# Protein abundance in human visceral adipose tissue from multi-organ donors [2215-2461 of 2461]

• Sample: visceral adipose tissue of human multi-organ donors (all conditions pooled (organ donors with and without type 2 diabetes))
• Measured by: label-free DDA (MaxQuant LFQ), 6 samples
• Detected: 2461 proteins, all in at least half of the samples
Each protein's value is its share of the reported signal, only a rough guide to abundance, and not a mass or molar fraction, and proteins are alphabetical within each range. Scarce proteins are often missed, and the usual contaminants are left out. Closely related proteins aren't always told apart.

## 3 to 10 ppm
• AASS (Alpha-aminoadipic semialdehyde synthase, mitochondrial)
• ABAT (4-aminobutyrate aminotransferase, mitochondrial)
• ABCC1 (Multidrug resistance-associated protein 1)
• ABHD12 (Lysophosphatidylserine lipase ABHD12)
• ABI1 (Abl interactor 1)
• ABR (Active breakpoint cluster region-related protein)
• ACE (Angiotensin-converting enzyme)
• ACIN1 (Apoptotic chromatin condensation inducer in the nucleus)
• ACSF3 (Malonate--CoA ligase ACSF3, mitochondrial)
• ADGRE5/ADGRE2 (Adhesion G protein-coupled receptor E5)
• ADSS2 (Adenylosuccinate synthetase isozyme 2)
• AGK (Acylglycerol kinase, mitochondrial)
• AKT1 (RAC-alpha serine/threonine-protein kinase)
• APP (Amyloid-beta precursor protein)
• ARFGAP3 (ADP-ribosylation factor GTPase-activating protein 3)
• ARHGAP17 (Rho GTPase-activating protein 17)
• ARHGAP45 (Rho GTPase-activating protein 45)
• ARHGEF2 (Rho guanine nucleotide exchange factor 2)
• ASMTL (Probable bifunctional dTTP/UTP pyrophosphatase/methyltransferase protein)
• ATP6V0A1 (V-type proton ATPase 116 kDa subunit a 1)
• ATP6V1D (V-type proton ATPase subunit D)
• ATP9A/ATP9B (Probable phospholipid-transporting ATPase IIA)
• BPNT2 (Golgi-resident adenosine 3',5'-bisphosphate 3'-phosphatase)
• C2CD2 (C2 domain-containing protein 2)
• CAB39L (Calcium-binding protein 39-like)
• CAMP (Cathelicidin antimicrobial peptide)
• CASK (Peripheral plasma membrane protein CASK)
• CCAR2 (Cell cycle and apoptosis regulator protein 2)
• CD209 (CD209 antigen)
• CD276 (CD276 antigen)
• CD2AP (CD2-associated protein)
• CD74 (HLA class II histocompatibility antigen gamma chain)
• CEMIP2 (Cell surface hyaluronidase CEMIP2)
• CLMP (CXADR-like membrane protein)
• CLPTM1 (Putative lipid scramblase CLPTM1)
• CNPY4 (Protein canopy homolog 4)
• COL6A6 (Collagen alpha-6(VI) chain)
• COPZ2 (Coatomer subunit zeta-2)
• COQ7 (NADPH-dependent 3-demethoxyubiquinone 3-hydroxylase, mitochondrial)
• CPNE2 (Copine-2)
• CSNK1A1/CSNK1A1L (Casein kinase I isoform alpha)
• CTH (Cystathionine gamma-lyase)
• CTSA (Lysosomal protective protein)
• CUL1 (Cullin-1)
• CUL2 (Cullin-2)
• CYP1B1 (Cytochrome P450 1B1)
• DAAM1 (Disheveled-associated activator of morphogenesis 1)
• DAP3 (Small ribosomal subunit protein mS29)
• DAPK3 (Death-associated protein kinase 3)
• DCTN6 (Dynactin subunit 6)
• DDI2 (Protein DDI1 homolog 2)
• DECR2 (Peroxisomal 2,4-dienoyl-CoA reductase [(3E)-enoyl-CoA-producing])
• DGAT1 (Diacylglycerol O-acyltransferase 1)
• DIAPH1 (Protein diaphanous homolog 1)
• DNPH1 (5-hydroxymethyl-dUMP N-hydrolase)
• DOCK2 (Dedicator of cytokinesis protein 2)
• DPAGT1 (UDP-N-acetylglucosamine--dolichyl-phosphate N-acetylglucosaminephosphotransferase)
• DTYMK (Thymidylate kinase)
• EEFSEC (Selenocysteine-specific elongation factor)
• EFEMP2 (EGF-containing fibulin-like extracellular matrix protein 2)
• EHD3 (EH domain-containing protein 3)
• EIF2B2 (Translation initiation factor eIF2B subunit beta)
• EIF2B5 (Translation initiation factor eIF2B subunit epsilon)
• EIF2S2 (Eukaryotic translation initiation factor 2 subunit 2)
• EIF4EBP1 (Eukaryotic translation initiation factor 4E-binding protein 1)
• ELOVL5 (Very long chain fatty acid elongase 5)
• EPS8 (Epidermal growth factor receptor kinase substrate 8)
• EXOC3 (Exocyst complex component 3)
• FAM114A2 (Protein FAM114A2)
• FCSK (L-fucose kinase)
• FKBP10 (Peptidyl-prolyl cis-trans isomerase FKBP10)
• GBF1 (Golgi-specific brefeldin A-resistance guanine nucleotide exchange factor 1)
• GFUS (GDP-L-fucose synthase)
• GIMAP1 (GTPase IMAP family member 1)
• GJA1 (Gap junction alpha-1 protein)
• GNS (N-acetylglucosamine-6-sulfatase)
• GOLGA2 (Golgin subfamily A member 2)
• GOLIM4 (Golgi integral membrane protein 4)
• GORASP2 (Golgi reassembly-stacking protein 2)
• GPC1 (Glypican-1)
• HDHD3 (Haloacid dehalogenase-like hydrolase domain-containing protein 3)
• HERC4 (Probable E3 ubiquitin-protein ligase HERC4)
• HLA-E (HLA class I histocompatibility antigen, alpha chain E)
• ICAM1 (Intercellular adhesion molecule 1)
• IGHD (Immunoglobulin heavy constant delta)
• IMPDH1 (Inosine-5'-monophosphate dehydrogenase 1)
• INPP4B (Inositol polyphosphate 4-phosphatase type II)
• INPP5K (Inositol polyphosphate 5-phosphatase K)
• ISLR (Immunoglobulin superfamily containing leucine-rich repeat protein)
• ITM2B (Integral membrane protein 2B)
• KANK4 (KN motif and ankyrin repeat domain-containing protein 4)
• KRT7 (Keratin, type II cytoskeletal 7)
• LAMA3 (Laminin subunit alpha-3)
• LPCAT3 (Lysophospholipid acyltransferase 5)
• LYPLA2 (Acyl-protein thioesterase 2)
• MAN1A1 (Mannosyl-oligosaccharide 1,2-alpha-mannosidase IA)
• MAP1A (Microtubule-associated protein 1A)
• MAP2K2 (Dual specificity mitogen-activated protein kinase kinase 2)
• MARS1 (Methionine--tRNA ligase, cytoplasmic)
• MATN2 (Matrilin-2)
• MAVS (Mitochondrial antiviral-signaling protein)
• MCU (Calcium uniporter protein, mitochondrial)
• METAP2 (Methionine aminopeptidase 2)
• MICAL1 ([F-actin]-monooxygenase MICAL1)
• MMAB (Corrinoid adenosyltransferase MMAB)
• MNDA (Myeloid cell nuclear differentiation antigen)
• MTMR6 (Phosphatidylinositol-3,5-bisphosphate 3-phosphatase MTMR6)
• MYO1F/MYO1E (Unconventional myosin-If)
• MYO5A (Unconventional myosin-Va)
• NBAS (NBAS subunit of NRZ tethering complex)
• NCAM1 (Neural cell adhesion molecule 1)
• NCBP1 (Nuclear cap-binding protein subunit 1)
• NCKAP1L (Nck-associated protein 1-like)
• NDUFB11 (NADH dehydrogenase [ubiquinone] 1 beta subcomplex subunit 11, mitochondrial)
• NDUFB3 (NADH dehydrogenase [ubiquinone] 1 beta subcomplex subunit 3)
• NLRX1 (NLR family member X1)
• NUBPL (Iron-sulfur cluster transfer protein NUBPL)
• NUP107 (Nuclear pore complex protein Nup107)
• NUP160 (Nuclear pore complex protein Nup160)
• NUP205 (Nuclear pore complex protein Nup205)
• NUP43 (Nucleoporin Nup43)
• NUP54 (Nucleoporin p54)
• NUP85 (Nuclear pore complex protein Nup85)
• OS9 (Protein OS-9)
• PAIP1 (Polyadenylate-binding protein-interacting protein 1)
• PBDC1 (Protein PBDC1)
• PCNP (PEST proteolytic signal-containing nuclear protein)
• PDHX (Pyruvate dehydrogenase protein X component, mitochondrial)
• PEX11B (Peroxisomal membrane protein 11B)
• PEX14 (Peroxisomal membrane protein PEX14)
• PHYKPL (5-phosphohydroxy-L-lysine phospho-lyase)
• PIEZO1 (Piezo-type mechanosensitive ion channel component 1)
• PLAAT3 (Phospholipase A and acyltransferase 3)
• PLEKHA8
• PLEKHO2 (Pleckstrin homology domain-containing family O member 2)
• PMVK (Phosphomevalonate kinase)
• PNLIPRP2 (Pancreatic lipase-related protein 2)
• PNN (Pinin)
• PNPT1 (Polyribonucleotide nucleotidyltransferase 1, mitochondrial)
• POLR2B (DNA-directed RNA polymerase II subunit RPB2)
• PPIL3 (Peptidyl-prolyl cis-trans isomerase-like 3)
• PPL (Periplakin)
• PPP1R1B (Protein phosphatase 1 regulatory subunit 1B)
• PPP1R21 (Protein phosphatase 1 regulatory subunit 21)
• PPP6R1 (Serine/threonine-protein phosphatase 6 regulatory subunit 1)
• PRPH (Peripherin)
• PSPC1 (Paraspeckle component 1)
• PTCD3 (Small ribosomal subunit protein mS39)
• PTER (N-acetyltaurine hydrolase)
• PTPN1 (Tyrosine-protein phosphatase non-receptor type 1)
• PTRH2 (Peptidyl-tRNA hydrolase 2, mitochondrial)
• PTRHD1 (Putative peptidyl-tRNA hydrolase PTRHD1)
• QPRT (Nicotinate-nucleotide pyrophosphorylase [carboxylating])
• RAB3GAP1 (Rab3 GTPase-activating protein catalytic subunit)
• RAB4A (Ras-related protein Rab-4A)
• RABGAP1 (Rab GTPase-activating protein 1)
• RABL6 (Rab-like protein 6)
• RBM39 (RNA-binding protein 39)
• RCSD1 (CapZ-interacting protein)
• RDH11 (Retinol dehydrogenase 11)
• RENBP (N-acylglucosamine 2-epimerase)
• RGPD5/RGPD4/RGPD3/… (RANBP2-like and GRIP domain-containing protein 5/6)
• RHEB (GTP-binding protein Rheb)
• SARS2 (Serine--tRNA ligase, mitochondrial)
• SEPTIN6 (Septin-6)
• SFRP1 (Secreted frizzled-related protein 1)
• SGPL1 (Sphingosine-1-phosphate lyase 1)
• SHPK (Sedoheptulokinase)
• SIRT2 (NAD-dependent protein deacetylase sirtuin-2)
• SLC12A4 (Solute carrier family 12 member 4)
• SLC16A2 (Monocarboxylate transporter 8)
• SLC38A10 (Solute carrier family 38 member 10)
• SLC9A9 (Sodium/hydrogen exchanger 9)
• SNRNP40 (U5 small nuclear ribonucleoprotein 40 kDa protein)
• SNRPE (Small nuclear ribonucleoprotein E)
• SNRPF (Small nuclear ribonucleoprotein F)
• SNX17 (Sorting nexin-17)
• SNX8 (Sorting nexin-8)
• SPCS3 (Signal peptidase complex subunit 3)
• SPTLC1 (Serine palmitoyltransferase 1)
• SSH3 (Protein phosphatase Slingshot homolog 3)
• STAT2 (Signal transducer and activator of transcription 2)
• STK10 (Serine/threonine-protein kinase 10)
• STON1 (Stonin-1)
• SUGT1 (Protein SGT1 homolog)
• SUOX (Sulfite oxidase, mitochondrial)
• SVEP1 (Sushi, von Willebrand factor type A, EGF and pentraxin domain-containing protein 1)
• SYK (Tyrosine-protein kinase SYK)
• SYNE2 (Nesprin-2)
• TAP2 (Antigen peptide transporter 2)
• TBC1D15 (TBC1 domain family member 15)
• TIMM13 (Mitochondrial import inner membrane translocase subunit Tim13)
• TIMM8B (Mitochondrial import inner membrane translocase subunit Tim8 B)
• TM7SF2 (Delta(14)-sterol reductase TM7SF2)
• TNFAIP2 (Tumor necrosis factor alpha-induced protein 2)
• TNNI1 (Troponin I, slow skeletal muscle)
• TOMM40 (Mitochondrial import receptor subunit TOM40 homolog)
• TRIM21 (E3 ubiquitin-protein ligase TRIM21)
• TRIM47 (E3 ubiquitin-protein ligase TRIM47)
• TRIP12 (E3 ubiquitin-protein ligase TRIP12)
• TUBB3 (Tubulin beta-3 chain)
• UBQLN2 (Ubiquilin-2)
• UFD1 (Ubiquitin recognition factor in ER-associated degradation protein 1)
• VPS11 (Vacuolar protein sorting-associated protein 11 homolog)
• VPS50 (Syndetin)
• VWA5A (von Willebrand factor A domain-containing protein 5A)
• WDR13 (WD repeat-containing protein 13)
• WDR18 (WD repeat-containing protein 18)
• WDR44 (WD repeat-containing protein 44)
• WDR91 (WD repeat-containing protein 91)

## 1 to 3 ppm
• ACOX3 (Peroxisomal acyl-coenzyme A oxidase 3)
• AHSP (Alpha-hemoglobin-stabilizing protein)
• AOC1 (Diamine oxidase [copper-containing])
• ARAP1 (Arf-GAP with Rho-GAP domain, ANK repeat and PH domain-containing protein 1)
• BACC1 (BPTF-associated chromatin complex component 1)
• BID (BH3-interacting domain death agonist)
• CD38 (ADP-ribosyl cyclase/cyclic ADP-ribose hydrolase 1)
• CKAP5 (Cytoskeleton-associated protein 5)
• DDX21 (Nucleolar RNA helicase 2)
• DMPK (Myotonin-protein kinase)
• FMO3 (Flavin-containing monooxygenase 3)
• FUCA1 (Tissue alpha-L-fucosidase)
• GUCY1B1 (Guanylate cyclase soluble subunit beta-1)
• KANK3 (KN motif and ankyrin repeat domain-containing protein 3)
• KLC4 (Kinesin light chain 4)
• LCLAT1 (Lysocardiolipin acyltransferase 1)
• LGALSL (Galectin-related protein)
• MID1 (E3 ubiquitin-protein ligase Midline-1)
• NDUFS7 (NADH dehydrogenase [ubiquinone] iron-sulfur protein 7, mitochondrial)
• NOTCH3/NOTCH1 (Neurogenic locus notch homolog protein 3)
• OAS2 (2'-5'-oligoadenylate synthase 2)
• PLXNA1 (Plexin-A1)
• PRKAB1 (5'-AMP-activated protein kinase subunit beta-1)
• PSMD14 (26S proteasome non-ATPase regulatory subunit 14)
• RABEP1 (Rab GTPase-binding effector protein 1)
• RAD21 (Double-strand-break repair protein rad21 homolog)
• RIPK1 (Receptor-interacting serine/threonine-protein kinase 1)
• RPL36 (Large ribosomal subunit protein eL36)
• SMAP2 (Stromal membrane-associated protein 2)
• SUPV3L1 (ATP-dependent RNA helicase SUPV3L1, mitochondrial)
• TGOLN2 (Trans-Golgi network integral membrane protein 2)
• TNS3 (Tensin-3)
• VAV1 (Proto-oncogene vav)
• VWA8 (von Willebrand factor A domain-containing protein 8)
• WBP2 (WW domain-binding protein 2)
• WDR26 (WD repeat-containing protein 26)
• YTHDF1/YTHDF3 (YTH domain-containing family protein 1)